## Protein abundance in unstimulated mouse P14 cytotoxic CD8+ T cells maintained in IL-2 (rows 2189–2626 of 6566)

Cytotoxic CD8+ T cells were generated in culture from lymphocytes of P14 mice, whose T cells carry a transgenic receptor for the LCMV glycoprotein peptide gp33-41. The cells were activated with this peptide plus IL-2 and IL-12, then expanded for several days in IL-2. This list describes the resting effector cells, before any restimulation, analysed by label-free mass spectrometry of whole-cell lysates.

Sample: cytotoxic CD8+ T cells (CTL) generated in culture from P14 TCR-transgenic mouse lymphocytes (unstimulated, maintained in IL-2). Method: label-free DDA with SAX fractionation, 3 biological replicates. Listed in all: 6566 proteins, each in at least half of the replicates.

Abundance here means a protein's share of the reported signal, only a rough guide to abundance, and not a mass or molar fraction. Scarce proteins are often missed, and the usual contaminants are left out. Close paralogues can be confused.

Rgs14 [P97492]: 34 ppm; Cdk9 [Q99J95]: 34 ppm; Dlg1 [Q811D0]: 34 ppm; Actr1b [Q8R5C5]: 34 ppm; Trex1 [Q91XB0]: 34 ppm; Ppp2r5a [Q6PD03]: 34 ppm; Cdca8 [Q8BHX3]: 34 ppm; Pgm2 [Q7TSV4]: 34 ppm; Surf6 [P70279]: 34 ppm; Paxbp1 [P58501]: 34 ppm; Cdc23 [Q8BGZ4]: 34 ppm; Mak16 [Q8BGS0]: 33 ppm; Adpgk [Q8VDL4]: 33 ppm; Grcc10 [O35127]: 33 ppm; Actn1 [Q7TPR4]: 33 ppm; Xab2 [Q9DCD2]: 33 ppm; Bmp2k [Q91Z96]: 33 ppm.
Afg3l1 [Q920A7]: 33 ppm; Urod [P70697]: 33 ppm; Gys1 [Q9Z1E4]: 33 ppm; Vcpip1 [Q8CDG3]: 33 ppm; Npepl1 [Q6NSR8]: 33 ppm; Fnbp4 [Q6ZQ03]: 33 ppm; Naa40 [Q8VE10]: 33 ppm; Nup37 [Q9CWU9]: 33 ppm; Frg1 [P97376]: 33 ppm; Tbcc [Q8VCN9]: 33 ppm; Bzw2 [Q91VK1]: 33 ppm; Slc25a13 [Q9QXX4]: 33 ppm; Ddx10 [Q80Y44]: 33 ppm; Nefh [P19246]: 33 ppm; Acot13 [Q9CQR4]: 33 ppm; Lims1 [Q99JW4]: 33 ppm; Serpinb1a [Q9D154]: 33 ppm.
Uncharacterized protein FLJ45252 homolog (Q6PIU9): 33 ppm; Gclm [O09172]: 33 ppm; Sephs2 [P97364]: 33 ppm; Padi2 [Q08642]: 33 ppm; Nop16 [Q9CPT5]: 33 ppm; Dgcr8 [Q9EQM6]: 33 ppm; Ifi30 [Q9ESY9]: 33 ppm; Uba7 [Q9DBK7]: 33 ppm; Cks1b [P61025]: 32 ppm; Galnt1 [O08912]: 32 ppm; Hectd3 [Q3U487]: 32 ppm; Mob4 [Q6PEB6]: 32 ppm; Cirbp [P60824]: 32 ppm; Mrpl1 [Q99N96]: 32 ppm; Gatad2b [Q8VHR5]: 32 ppm; Rcn2 [Q8BP92]: 32 ppm; Luc7l [Q9CYI4]: 32 ppm.
Dcp1a [Q91YD3]: 32 ppm; Psph [Q99LS3]: 32 ppm; Vamp3 [P63024]: 32 ppm; Mrps30 [Q9D0G0]: 32 ppm; Pin4 [Q9CWW6]: 32 ppm; Lsm4 [Q9QXA5]: 32 ppm; Fhod1 [Q6P9Q4]: 32 ppm; Rcor1 [Q8CFE3]: 32 ppm; Stag2 [O35638]: 32 ppm; Arrb1 [Q8BWG8]: 32 ppm; Eif2b4 [Q61749]: 32 ppm; Tbl1x [Q9QXE7]: 32 ppm; Rbx1 [P62878]: 32 ppm; Mrpl38 [Q8K2M0]: 32 ppm; Gbf1 [Q6DFZ1]: 32 ppm; Txndc12 [Q9CQU0]: 32 ppm; Bod1l [E9Q6J5]: 32 ppm.
Rsf1 [E9PWW9]: 32 ppm; Dlgap5 [Q8K4R9]: 32 ppm; Ppie [Q9QZH3]: 32 ppm; Yy1 [Q00899]: 32 ppm; Gatd1 [Q8BFQ8]: 32 ppm; Dhrs4 [Q99LB2]: 32 ppm; Pno1 [Q9CPS7]: 32 ppm; Brcc3 [P46737]: 32 ppm; Dynlt1 [P51807]: 32 ppm; Map4k1 [P70218]: 31 ppm; Mad2l1 [Q9Z1B5]: 31 ppm; Bcl11b [Q99PV8]: 31 ppm; Asf1b [Q9DAP7]: 31 ppm; Hip1 [Q8VD75]: 31 ppm; Resf1 [Q5DTW7]: 31 ppm; Fam3c [Q91VU0]: 31 ppm; Slc44a2 [Q8BY89]: 31 ppm.
Sdf4 [Q61112]: 31 ppm; Chd7 [A2AJK6]: 31 ppm; Vps36 [Q91XD6]: 31 ppm; Chm [Q9QXG2]: 31 ppm; Skap1 [Q3UUV5]: 31 ppm; Ehd4 [Q9EQP2]: 31 ppm; Papola [Q61183]: 31 ppm; Exosc3 [Q7TQK4]: 31 ppm; Ints6 [Q6PCM2]: 31 ppm; Ldlr [P35951]: 31 ppm; Kpna1 [Q60960]: 31 ppm; Selenbp1 [P17563]: 31 ppm; Dhx30 [Q99PU8]: 31 ppm; Madd [Q80U28]: 31 ppm; Gmppa [Q922H4]: 31 ppm; Ccs [Q9WU84]: 31 ppm; Hccs [P53702]: 31 ppm.
Scaf11 [E9PZM7]: 31 ppm; Dus3l [Q91XI1]: 31 ppm; Rab8b [P61028]: 31 ppm; Rprd2 [Q6NXI6]: 31 ppm; Ndufb9 [Q9CQJ8]: 31 ppm; Nfkb2 [Q9WTK5]: 31 ppm; Tbrg4 [Q91YM4]: 31 ppm; Nedd9 [O35177]: 31 ppm; Dgka [O88673]: 31 ppm; Uqcrb [Q9D855]: 31 ppm; Hemgn [Q9ERZ0]: 30 ppm; Rabepk [Q8VCH5]: 30 ppm; Exosc2 [Q8VBV3]: 30 ppm; Htatip2 [Q9Z2G9]: 30 ppm; Ilkap [Q8R0F6]: 30 ppm; Reep5 [Q60870]: 30 ppm; Eif2b1 [Q99LC8]: 30 ppm.
Ptpre [P49446]: 30 ppm; Trip11 [E9Q512]: 30 ppm; Anapc1 [P53995]: 30 ppm; Gnl1 [P36916]: 30 ppm; Rpp30 [O88796]: 30 ppm; Abcf3 [Q8K268]: 30 ppm; Raf1 [Q99N57]: 30 ppm; Arap1 [Q4LDD4]: 30 ppm; Snap29 [Q9ERB0]: 30 ppm; Hm13 [Q9D8V0]: 30 ppm; Ly75 [Q60767]: 30 ppm; Dap3 [Q9ER88]: 30 ppm; Btaf1 [E9QAE3]: 30 ppm; Mrps31 [Q61733]: 30 ppm; Lpp [Q8BFW7]: 30 ppm; Rwdd1 [Q9CQK7]: 30 ppm; Irf3 [P70671]: 30 ppm.
Arhgap17 [Q3UIA2]: 30 ppm; Tgfb1 [P04202]: 30 ppm; Rnf126 [Q91YL2]: 30 ppm; Pef1 [Q8BFY6]: 30 ppm; Ddx31 [Q6NZQ2]: 30 ppm; Slc25a24 [Q8BMD8]: 30 ppm; Vps28 [Q9D1C8]: 30 ppm; Vma22 [Q8VE99]: 30 ppm; Ttc1 [Q91Z38]: 30 ppm; H2-Q8 [P14430]: 30 ppm; Trmt1l [A2RSY6]: 30 ppm; Adam10 [O35598]: 30 ppm; Golga2 [Q921M4]: 30 ppm; Zcchc8 [Q9CYA6]: 30 ppm; Hdgfl2 [Q3UMU9]: 30 ppm; Nek9 [Q8K1R7]: 30 ppm; Ctcf [Q61164]: 30 ppm.
Pycr3 [Q9DCC4]: 30 ppm; Rassf2 [Q8BMS9]: 29 ppm; Pura [P42669]: 29 ppm; Stam2 [O88811]: 29 ppm; Pgm3 [Q9CYR6]: 29 ppm; Pdpk1 [Q9Z2A0]: 29 ppm; Coasy [Q9DBL7]: 29 ppm; Ampd2 [Q9DBT5]: 29 ppm; Ubxn7 [Q6P5G6]: 29 ppm; Exoc4 [O35382]: 29 ppm; Gphn [Q8BUV3]: 29 ppm; Rhbdf2 [Q80WQ6]: 29 ppm; Bag1 [Q60739]: 29 ppm; Kif22 [Q3V300]: 29 ppm; Rer1 [Q9CQU3]: 29 ppm; Ddx51 [Q6P9R1]: 29 ppm; Tsnax [Q9QZE7]: 29 ppm.
Golga5 [Q9QYE6]: 29 ppm; Nt5dc1 [Q8C5P5]: 29 ppm; Bud23 [Q9CY21]: 29 ppm; Sbf1 [Q6ZPE2]: 29 ppm; Limd2 [Q8BGB5]: 29 ppm; Akna [Q80VW7]: 29 ppm; Lime1 [Q9EQR5]: 29 ppm; Cmtm7 [Q9ESD6]: 29 ppm; Isoc1 [Q91V64]: 29 ppm; Vat1 [Q62465]: 29 ppm; Scrn2 [Q8VCA8]: 29 ppm; Sec16a [E9QAT4]: 29 ppm; Mdc1 [Q5PSV9]: 29 ppm; Itk [Q03526]: 29 ppm; Ubqln4 [Q99NB8]: 29 ppm; Ndufa13 [Q9ERS2]: 29 ppm; Ppif [Q99KR7]: 29 ppm.
Pals2 [Q9JLB0]: 29 ppm; Fubp3 [A2AJ72]: 29 ppm; Aldh2 [P47738]: 29 ppm; Lsg1 [Q3UM18]: 29 ppm; Arhgap18 [Q8K0Q5]: 29 ppm; Mtarc2 [Q922Q1]: 29 ppm; Znf622 [Q91VY9]: 29 ppm; Nup58 [Q8R332]: 29 ppm; Cep250 [Q60952]: 29 ppm; Taf15 [Q8BQ46]: 28 ppm; Utrn [E9Q6R7]: 28 ppm; Gbe1 [Q9D6Y9]: 28 ppm; Txnip [Q8BG60]: 28 ppm; Flnb [Q80X90]: 28 ppm; Tsc22d4 [Q9EQN3]: 28 ppm; Adnp [Q9Z103]: 28 ppm; Msto1 [Q2YDW2]: 28 ppm.
Thoc1 [Q8R3N6]: 28 ppm; Smpd4 [Q6ZPR5]: 28 ppm; Ube4b [Q9ES00]: 28 ppm; Htatsf1 [Q8BGC0]: 28 ppm; Wdr26 [Q8C6G8]: 28 ppm; Rbbp5 [Q8BX09]: 28 ppm; Wdr55 [Q9CX97]: 28 ppm; Mob1b/Mob1a [Q8BPB0]: 28 ppm; Cox17 [P56394]: 28 ppm; Mrps22 [Q9CXW2]: 28 ppm; Plin2 [P43883]: 28 ppm; Exosc6 [Q8BTW3]: 28 ppm; Ssu72 [Q9CY97]: 28 ppm; Spout1 [Q3UHX9]: 28 ppm; Mpst [Q99J99]: 28 ppm; Dido1 [Q8C9B9]: 28 ppm; Kntc1 [Q8C3Y4]: 28 ppm.
Slc7a1 [Q09143]: 28 ppm; Sh2d1a [O88890]: 28 ppm; Trappc8 [A0A286YCX6]: 28 ppm; Rbms1 [Q91W59]: 28 ppm; Dynll1 [P63168]: 28 ppm; S100a10 [P08207]: 28 ppm; Rbm19 [Q8R3C6]: 28 ppm; LRWD1 [Q8BUI3]: 28 ppm; Ncdn [Q9Z0E0]: 28 ppm; Mrpl53 [Q9D1H8]: 28 ppm; Fcho1 [Q8K285]: 28 ppm; Pcnt [P48725]: 28 ppm; Prkar2a [P12367]: 28 ppm; Virma [A2AIV2]: 28 ppm; Usp19 [Q3UJD6]: 28 ppm; Ppm1b [P36993]: 28 ppm; Bacc1 [Q9DCT6]: 28 ppm.
Ctsc [P97821]: 28 ppm; Kgd4 [Q9CQX8]: 27 ppm; Dck [P43346]: 27 ppm; Hmgn5 [Q9JL35]: 27 ppm; Tomm20 [Q9DCC8]: 27 ppm; Camk2g [Q923T9]: 27 ppm; Tsg101 [Q61187]: 27 ppm; Phpt1 [Q9DAK9]: 27 ppm; Slc16a1 [P53986]: 27 ppm; Scyl1 [Q9EQC5]: 27 ppm; Isy1 [Q69ZQ2]: 27 ppm; Txn2 [P97493]: 27 ppm; Aspscr1 [Q8VBT9]: 27 ppm; Arl1 [P61211]: 27 ppm; Tex10 [Q3URQ0]: 27 ppm; Il12rb1 [Q60837]: 27 ppm; Kif2c [Q922S8]: 27 ppm.
Smndc1 [Q8BGT7]: 27 ppm; Ifitm2 [Q99J93]: 27 ppm; Glb1 [P23780]: 27 ppm; Ctla2a [P12399]: 27 ppm; Ap1g2 [O88512]: 27 ppm; Vps26a [P40336]: 27 ppm; Gimap1 [P70224]: 27 ppm; Pam16 [Q9CQV1]: 27 ppm; Mydgf [Q9CPT4]: 27 ppm; Ints4 [Q8CIM8]: 27 ppm; Eif4e3 [Q9DBB5]: 27 ppm; Limd1 [Q9QXD8]: 27 ppm; Rnaseh2b [Q80ZV0]: 27 ppm; UPF0449 protein C19orf25 homolog (Q9D7E4): 27 ppm; Rabggta [Q9JHK4]: 27 ppm; Mt2 [P02798]: 27 ppm; Sec11c [Q9D8V7]: 27 ppm.
Il2rg [P34902]: 27 ppm; Pik3r4 [Q8VD65]: 27 ppm; Pbk [Q9JJ78]: 27 ppm; Rab3gap2 [Q8BMG7]: 27 ppm; Snf8 [Q9CZ28]: 27 ppm; Nip7 [Q9CXK8]: 27 ppm; Mrpl4 [Q9DCU6]: 27 ppm; Slc25a20 [Q9Z2Z6]: 27 ppm; Adgre5 [Q9Z0M6]: 27 ppm; Cnot3 [Q8K0V4]: 27 ppm; Carm1 [Q9WVG6]: 27 ppm; Ints9 [Q8K114]: 27 ppm; Bpnt1 [Q9Z0S1]: 27 ppm; Serpinb6 [Q60854]: 26 ppm; Icam1 [P13597]: 26 ppm; Scyl2 [Q8CFE4]: 26 ppm; Xrcc5 [P27641]: 26 ppm.
Polr1e [Q8K202]: 26 ppm; Mmgt1 [Q8K273]: 26 ppm; Abcc1 [O35379]: 26 ppm; H2-T23 [P06339]: 26 ppm; Traf3ip3 [Q8C0G2]: 26 ppm; Dhrs7b [Q99J47]: 26 ppm; Cwc22 [Q8C5N3]: 26 ppm; Rassf5 [Q5EBH1]: 26 ppm; Arhgap25 [Q8BYW1]: 26 ppm; Pcf11 [G3X9Z4]: 26 ppm; Malt1 [Q2TBA3]: 26 ppm; Cwc15 [Q9JHS9]: 26 ppm; Usp48 [Q3V0C5]: 26 ppm; Tnfrsf18 [O35714]: 26 ppm; Rab4b [Q91ZR1]: 26 ppm; Pole [Q9WVF7]: 26 ppm; Chp1 [P61022]: 26 ppm.
Eif1ad [Q3THJ3]: 26 ppm; Ptpn23 [Q6PB44]: 26 ppm; Bak1 [O08734]: 26 ppm; Chaf1b [Q9D0N7]: 26 ppm; Dhx8 [A2A4P0]: 26 ppm; Ctr9 [Q62018]: 26 ppm; Rexo4 [Q6PAQ4]: 26 ppm; Armc10 [Q9D0L7]: 26 ppm; Nek7 [Q9ES74]: 26 ppm; Tfip11 [Q9ERA6]: 26 ppm; Nln [Q91YP2]: 26 ppm; Ipo9 [Q91YE6]: 26 ppm; Ttc39b [Q8BYY4]: 26 ppm; Nedd1 [P33215]: 26 ppm; Galnt7 [Q80VA0]: 26 ppm; Tacc3 [Q9JJ11]: 26 ppm; Ctc1 [Q5SUQ9]: 26 ppm.
Nudcd3 [Q8R1N4]: 26 ppm; Dr1 [Q91WV0]: 26 ppm; Ccdc6 [D3YZP9]: 26 ppm; Asl [Q91YI0]: 25 ppm; Pip4k2b [Q80XI4]: 25 ppm; Pfkm [P47857]: 25 ppm; Cd2bp2 [Q9CWK3]: 25 ppm; Rbbp6 [P97868]: 25 ppm; Ndufb5 [Q9CQH3]: 25 ppm; Alcam [Q61490]: 25 ppm; Entpd1 [P55772]: 25 ppm; Atp6v1f [Q9D1K2]: 25 ppm; Lemd3 [Q9WU40]: 25 ppm; Tm9sf4 [Q8BH24]: 25 ppm; Hgh1 [Q8C3I8]: 25 ppm; Mtx2 [O88441]: 25 ppm; Ppp1r21 [Q3TDD9]: 25 ppm.
Slamf7 [Q8BHK6]: 25 ppm; Abcb7 [Q61102]: 25 ppm; Dcaf8 [Q8N7N5]: 25 ppm; Sirt7 [Q8BKJ9]: 25 ppm; Ppm1a [P49443]: 25 ppm; Prmt7 [Q922X9]: 25 ppm; Csnk1a1 [Q8BK63]: 25 ppm; Dctn3 [Q9Z0Y1]: 25 ppm; Notch1 [Q01705]: 25 ppm; Adar [Q99MU3]: 25 ppm; Ptms [Q9D0J8]: 25 ppm; Ube2b [P63147]: 25 ppm; Ctnna1 [P26231]: 25 ppm; Eif2ak2 [Q03963]: 25 ppm; Psmf1 [Q8BHL8]: 25 ppm; Rbm7 [Q9CQT2]: 25 ppm; Rasgrp2 [Q9QUG9]: 25 ppm.
Brk1 [Q91VR8]: 25 ppm; Nxn [P97346]: 25 ppm; Ptgr3 [Q8BGC4]: 25 ppm; Pnpt1 [Q8K1R3]: 25 ppm; Arfgap1 [Q9EPJ9]: 25 ppm; Ilrun [Q3TT38]: 25 ppm; Nedd4 [P46935]: 25 ppm; Chchd2 [Q9D1L0]: 25 ppm; Alg5 [Q9DB25]: 25 ppm; Gnpnat1 [Q9JK38]: 25 ppm; Flot2 [Q60634]: 25 ppm; Hdac2 [P70288]: 25 ppm; Nmral1 [Q8K2T1]: 25 ppm; Mrpl3 [Q99N95]: 25 ppm; Nelfa [Q8BG30]: 25 ppm; Utp23 [Q9CX11]: 25 ppm; Nfyc [P70353]: 25 ppm.
Apip [Q9WVQ5]: 25 ppm; Dhx16 [G3X8X0]: 25 ppm; Nol9 [Q3TZX8]: 24 ppm; Hmgcl [P38060]: 24 ppm; Hypk [Q9CR41]: 24 ppm; Ivd [Q9JHI5]: 24 ppm; Niban1 [Q3UW53]: 24 ppm; Ncbp2 [Q9CQ49]: 24 ppm; Ppp3cb [P48453]: 24 ppm; Stk38 [Q91VJ4]: 24 ppm; Nit2 [Q9JHW2]: 24 ppm; Osbpl5 [Q9ER64]: 24 ppm; Sytl2 [Q99N50]: 24 ppm; Rbm26 [Q6NZN0]: 24 ppm; Stambp [Q9CQ26]: 24 ppm; Tnip1 [Q9WUU8]: 24 ppm; Apool [Q78IK4]: 24 ppm.
Sec24a [Q3U2P1]: 24 ppm; Ndufa6 [Q9CQZ5]: 24 ppm; Dtd2 [Q8BHA3]: 24 ppm; Ndufab1 [Q9CR21]: 24 ppm; Mrpl23 [O35972]: 24 ppm; Plk1 [Q07832]: 24 ppm; Sec24b [Q80ZX0]: 24 ppm; Enoph1 [Q8BGB7]: 24 ppm; Nbn [Q9R207]: 24 ppm; Thoc5 [Q8BKT7]: 24 ppm; Gsdmd [Q9D8T2]: 24 ppm; Nol7 [Q9D7Z3]: 24 ppm; Ltn1 [Q6A009]: 24 ppm; Pola2 [P33611]: 24 ppm; Trappc11 [B2RXC1]: 24 ppm; Arpc1a [Q9R0Q6]: 24 ppm; Gnl2 [Q99LH1]: 24 ppm.
Araf [P04627]: 24 ppm; Mtpap [Q9D0D3]: 24 ppm; Ppm1f [Q8CGA0]: 24 ppm; Nck1 [Q99M51]: 24 ppm; Mad1l1 [Q9WTX8]: 24 ppm; Washc2 [Q6PGL7]: 24 ppm; Grk6 [O70293]: 24 ppm; Pdk3 [Q922H2]: 24 ppm; Gzmd [P11033]: 24 ppm; Kif20a [P97329]: 24 ppm; Eny2 [Q9JIX0]: 24 ppm; Slc4a7 [Q8BTY2]: 24 ppm; Lsm6 [P62313]: 24 ppm; Inpp5b [Q8K337]: 24 ppm; Pold3 [Q9EQ28]: 24 ppm; Fth1 [P09528]: 24 ppm; Zzef1 [Q5SSH7]: 24 ppm.
Arf2 [Q8BSL7]: 24 ppm; Myl1/Myl3 [P05977]: 24 ppm; Cyp20a1 [Q8BKE6]: 24 ppm; Strn3 [Q9ERG2]: 24 ppm; Necap2 [Q9D1J1]: 24 ppm; Mrpl44 [Q9CY73]: 23 ppm; Carhsp1 [Q9CR86]: 23 ppm; Stat5a [P42230]: 23 ppm; Rbm4 [Q8C7Q4]: 23 ppm; Gabarapl2 [P60521]: 23 ppm; Topbp1 [Q6ZQF0]: 23 ppm; Rdh11 [Q9QYF1]: 23 ppm; Gale [Q8R059]: 23 ppm.